Title: UBAP1 Ubiquitin associated protein 1 in Chlorocebus sabaeus

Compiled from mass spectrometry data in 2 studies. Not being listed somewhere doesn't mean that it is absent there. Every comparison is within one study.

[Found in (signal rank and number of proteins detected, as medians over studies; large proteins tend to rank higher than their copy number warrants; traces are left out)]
  Vero E6 cells (Chlorocebus sabaeus with Severe acute respiratory syndrome coronavirus 2); rank 3800 of 6100 (1 study)
  Vero E6 cells; rank 3900 of 6100 (1 study)
  COS-7 cells; rank 4500 of 7900 (1 study)